# Methyl-CpG-binding domain protein 5 (Mbd5) in Mus musculus [B1AYB6]

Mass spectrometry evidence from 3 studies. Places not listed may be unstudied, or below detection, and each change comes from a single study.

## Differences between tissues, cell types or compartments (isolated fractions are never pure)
  lung vs liver — Mus musculus membranes — quantified only in Liver untreated (n=3)

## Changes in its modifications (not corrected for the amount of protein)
  S227 phosphorylation (B1AYB6): dexamethasone vs untreated, both insulin-stimulated — mouse 3T3-L1 adipocytes differentiated in culture — 2.1× higher (n=4)
  S238 phosphorylation (B1AYB6): chronic insulin vs untreated, both insulin-stimulated — mouse 3T3-L1 adipocytes differentiated in culture — 18× lower (n=4)
  S264 phosphorylation (B1AYB6): dexamethasone vs untreated, both insulin-stimulated — mouse 3T3-L1 adipocytes differentiated in culture — 1.6× higher (n=4)
  S264 phosphorylation (B1AYB6): HBSS starvation (1 h) vs fed DMEM, in ULK1-re-expressing cells — ULK1/ULK2 double knockout mouse embryonic fibroblasts — 1.8× lower (n=5)